Homo sapiens RNF126, E3 ubiquitin-protein ligase RNF126 (entries 1 to 174 of 349)

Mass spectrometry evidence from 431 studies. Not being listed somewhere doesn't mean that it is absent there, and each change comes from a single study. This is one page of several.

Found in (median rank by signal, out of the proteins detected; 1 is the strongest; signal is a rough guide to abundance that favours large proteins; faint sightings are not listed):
jejunal enteroids; #1100 of 6700 (1 study)
blastocyst; #1200 of 5800 (1 study)
QBI-293 cells; #1400 of 7000 (1 study)
epithelial cells; #880 of 2900 (1 study)
jejunal enterocytes; #1400 of 6200 (1 study)
motor cortex; #1000 of 3000 (1 study)
jejunal mucosa; #1500 of 6400 (1 study)
aortic smooth muscle cells; #1400 of 5300 (1 study)
SU-DIPGXIII cells; #1000 of 2600 (1 study)
HUVEC-CS cells; #1600 of 5900 (1 study)
H460 cells; #1700 of 6500 (1 study)
OPM-2 cells; #2000 of 8100 (1 study)
SK-BR-3 cells; #1600 of 4500 (2 studies, 1000 to 2100)
glioblastoma cells; #1900 of 6900 (2 studies, 1500 to 2400)
SK-OV-3 cells; #1500 of 3900 (1 study)
lymphoma cell lines; #2300 of 9100 (1 study)
JeKo-1 cells; #1800 of 5500 (1 study)
kidney organoids; #1600 of 3800 (2 studies, 1100 to 2000)
SK-N-BE(2) cells; #2100 of 6600 (2 studies, 970 to 3200)
VL-17A cells; #2000 of 6100 (1 study)
BT40 cells; #1800 of 4600 (1 study)
leukemic stem/progenitor cells; #2300 of 7800 (1 study)
NCI-H929 cells; #2500 of 8500 (1 study)
Jurkat cells; #2200 of 6500 (13 studies, middle half 1700 to 3000)
mobilized peripheral blood CD34+ cells; #2500 of 8300 (1 study)
HEL cells; #2000 of 5500 (1 study)
A2780 cells; #2400 of 7600 (2 studies, 1800 to 3000)
glioma stem cells; #2300 of 7000 (1 study)
ALL-SIL cells; #1600 of 3300 (1 study)
VCaP cells; #2200 of 6300 (2 studies, 970 to 3500)
KARPAS-45 cells; #1600 of 3400 (1 study)
HEK293 cells; #2400 of 7000 (28 studies, middle half 1800 to 3600)
SQ20B cells; #1600 of 3200 (1 study)
KG-1a cells; #2200 of 6000 (1 study)
EBC-1 cells; #2000 of 5000 (2 studies, 1400 to 2700)
A549-ACE2 cells (Homo sapiens with Severe acute respiratory syndrome-related coronavirus); #2200 of 5700 (1 study)
T-REx-293 cells; #2800 of 8900 (1 study)
colorectal tumor; #2900 of 10000 (1 study)
HL-60 cells; #2200 of 5500 (2 studies, 1600 to 2700)
hESC-derived organoids; #2500 of 7200 (1 study)
LP-1 cells; #2700 of 8100 (1 study)
DLD-1 cells; #2400 of 6400 (4 studies, 1900 to 3700)
MM.1S cells; #2400 of 6400 (6 studies, 880 to 5000)
OCI-AML5 cells; #2300 of 5900 (1 study)
HPB-ALL cells; #1700 of 3200 (1 study)
brain endothelial cells; #2800 of 8500 (1 study)
HEK293 Flp-In cells; #2800 of 8400 (1 study)
NT2-D1 cells; #2100 of 4800 (1 study)
MV4-11 cells; #2400 of 6000 (5 studies, 1600 to 5400)
HEK293A cells; #2000 of 4400 (1 study)
MOLT-16 cells; #1800 of 3400 (1 study)
iPSC-derived midbrain dopaminergic neurons; #2500 of 6800 (2 studies, 1800 to 3300)
K562 cells; #2400 of 6200 (15 studies, middle half 1700 to 3300)
MelJuSo cells; #2500 of 6700 (1 study)
LS180 cells; #3200 of 11000 (1 study)
aortic endothelial cells; #2900 of 8600 (1 study)
Huh7 cells; #2800 of 7800 (6 studies, 1600 to 3400)
Ishikawa cells; #2000 of 3900 (1 study)
NCI-H23 cells; #2500 of 6100 (2 studies, 2400 to 2600)
A431/CCKBR cells; #1900 of 3500 (1 study)
cholangiocytes; #2800 of 7500 (1 study)
lung adenocarcinoma cells; #2700 of 7100 (2 studies, 1900 to 3600)
iPSC-derived cardiomyocytes; #3000 of 8800 (2 studies, 2700 to 3400)
RPE-1 cells; #2200 of 4600 (1 study)
intestine; #1500 of 2200 (1 study)
colon cancer cells; #2500 of 6100 (1 study)
peripheral blood mononuclear cells; #2700 of 6600 (1 study)
MD55A3 cells; #2900 of 7700 (1 study)
HK-2 cells (Homo sapiens with Severe acute respiratory syndrome coronavirus 2); #2200 of 4300 (1 study)
SW48 cells; #1900 of 3400 (1 study)
endothelial colony forming cells; #3000 of 8300 (1 study)
pluripotent stem cells; #2500 of 5600 (1 study)
microglia; #2900 of 7200 (1 study)
memory T cells; #2500 of 5500 (1 study)
CCRF-CEM cells; #2000 of 3600 (1 study)
MDA-MB-231 cells; #2400 of 5100 (11 studies, middle half 2300 to 2800)
LM3 cells; #2500 of 5300 (1 study)
PL-21 cells; #2600 of 5700 (1 study)
KG-1 cells; #2600 of 6000 (1 study)
blood outgrowth endothelial cells; #3100 of 8300 (1 study)
OCI-AML3 cells; #2300 of 4500 (2 studies, 1600 to 3000)
lung endothelial cells; #3100 of 8500 (1 study)
LS174T cells; #2300 of 4700 (2 studies, 1600 to 3100)
HCT116 cells; #2600 of 5900 (18 studies, middle half 2000 to 3400)
PLB-985 cells; #2600 of 5900 (1 study)
imBMEP-A cells; #2000 of 3500 (1 study)
kidney endothelial cells; #3200 of 8500 (1 study)
SUM159PT cells; #2700 of 6000 (2 studies, 2600 to 2700)
CD4+ CAR-T cells; #2500 of 5100 (1 study)
SK-MEL-239 cells; #2400 of 4700 (1 study)
naive T cells; #2500 of 5400 (1 study)
P12-ICHIKAWA cells; #2000 of 3300 (1 study)
sperm; #2500 of 5000 (4 studies, 2400 to 2600)
JJN-3 cells; #3200 of 8400 (1 study)
A375 cells; #3000 of 7400 (6 studies, 1200 to 5200)
HD-MB03 cells; #2300 of 4300 (2 studies, 2000 to 2700)
PEER cells; #2000 of 3400 (1 study)
U937 cells; #2700 of 5800 (5 studies, 930 to 4600)
mesenchymal stem cells; #3100 of 7500 (1 study)
A549-ACE2 cells (Homo sapiens with Severe acute respiratory syndrome coronavirus 2); #2600 of 5400 (2 studies, 2200 to 3000)
liver endothelial cells; #3300 of 8400 (1 study)
hippocampus; #2300 of 4200 (1 study)
HAP1 cells; #3000 of 7100 (6 studies, 1400 to 4900)
BE(2)-C cells; #3100 of 7400 (1 study)
COR-L24 cells; #3300 of 8500 (1 study)
patient-derived glioblastoma cells; #2300 of 4100 (1 study)
neural stem cells; #3300 of 8400 (2 studies, 3100 to 3500)
D283 Med cells; #3500 of 9600 (1 study)
A549-ACE2 cells; #2700 of 5400 (2 studies, 2100 to 3200)
HEK293T cells; #2800 of 5800 (29 studies, middle half 2000 to 3400)
EOL-1 cells; #2800 of 5900 (1 study)
HSB-2 cells; #2100 of 3300 (1 study)
SK-MEL-2 cells; #3000 of 6600 (1 study)
N/TERT keratinocytes; #2500 of 4700 (1 study)
UM-UC-3 cells; #2600 of 5200 (1 study)
AsPC-1 cells; #3000 of 6700 (1 study)
BeWo b30 cells; #2300 of 4000 (1 study)
HT-29 cells; #3000 of 6600 (2 studies, 2000 to 4000)
neutrophils; #2600 of 5000 (1 study)
SIG-M5 cells; #2900 of 5800 (1 study)
SD-1 cells; #2800 of 5700 (1 study)
left ventricle; #2900 of 5800 (2 studies, 2300 to 3400)
induced pluripotent stem cells; #3400 of 7900 (9 studies, middle half 2700 to 3800)
H9 embryonic stem cells; #2600 of 4600 (1 study)
PeTa cells; #2300 of 3700 (1 study)
hTERT RPE-1 cells; #3000 of 6100 (2 studies, 2300 to 3700)
bronchial epithelial cells (Homo sapiens with Severe acute respiratory syndrome coronavirus 2); #2800 of 5400 (1 study)
K029A cells; #3000 of 6300 (1 study)
EA.hy926 cells; #3400 of 7900 (2 studies, 2500 to 4300)
fibroblasts; #2600 of 4700 (3 studies, 1800 to 4500)
JSQ-3 cells; #2200 of 3300 (1 study)
LNCaP cells; #3100 of 6300 (5 studies, 2200 to 3600)
1321N1 cells; #4000 of 11000 (1 study)
SK-MEL-28 cells; #4000 of 11000 (1 study)
OCI-AML2 cells; #2800 of 5200 (2 studies, 2700 to 2900)
skin fibroblasts; #2900 of 5700 (3 studies, 2700 to 5000)
NCI-H660 cells; #3800 of 9500 (1 study)
bronchial epithelial cells (Homo sapiens with Severe acute respiratory syndrome-related coronavirus); #2900 of 5400 (1 study)
HEL92.1.7 cells; #3000 of 5800 (1 study)
HPNE cells; #2800 of 4900 (1 study)
T cells; #2700 of 4600 (2 studies, 2200 to 3100)
Kasumi-1 cells; #2500 of 4200 (3 studies, 640 to 2700)
143B cells; #2700 of 4500 (1 study)
dermal fibroblasts; #3000 of 5800 (3 studies, 1900 to 3100)
SCC61 cells; #2300 of 3300 (1 study)
cardiac endothelial cells; #3600 of 8400 (1 study)
NB4 cells; #3100 of 6000 (1 study)
AML cells; #3200 of 6300 (2 studies, 2600 to 3700)
MCF-7 cells; #3600 of 8000 (7 studies, 3300 to 5100)
UT-7 cells; #3100 of 5900 (1 study)
BJ-5ta cells; #3200 of 6400 (1 study)
MFM223 and MDA-MB-231 cells; #3300 of 6900 (1 study)
RCC4 cells; #3200 of 6300 (1 study)
neural progenitor cells; #3500 of 7500 (2 studies, 3200 to 3700)
bronchial epithelial cells; #3000 of 5500 (1 study)
SKM-1 cells; #3100 of 6000 (1 study)
LPS141 cells; #3300 of 6600 (1 study)
bone marrow plasma cells; #2600 of 3900 (1 study)
U-87 MG cells; #3600 of 7900 (2 studies, 3400 to 3900)
HBEC3-KT cells; #2800 of 4600 (1 study)
AC16 cells; #3300 of 6500 (2 studies, 3200 to 3400)
THP-1 cells (Homo sapiens with Semliki Forest virus); #2900 of 4900 (1 study)
iPSC-derived dopaminergic neurons; #3900 of 8800 (1 study)
SW1463 cells; #3800 of 8600 (1 study)
RS4;11 cells; #3200 of 5800 (1 study)
SK-N-BE(2) cells (Homo sapiens with Human alphaherpesvirus 3); #3100 of 5600 (1 study)
cardiac organoids; #2600 of 3900 (1 study)
HUVEC; #3900 of 8900 (2 studies, 3100 to 4800)
RKO cells; #3400 of 6700 (2 studies, 3200 to 3700)
lung; #3700 of 7800 (2 studies, 2500 to 4900)
medulloblastoma; #3600 of 7200 (1 study)
Caco-2 cells; #3100 of 5200 (1 study)
myotubes; #2900 of 4800 (1 study)
Merkel cell carcinoma xenograft tumor (Homo sapiens with Mus musculus); #4400 of 11000 (1 study)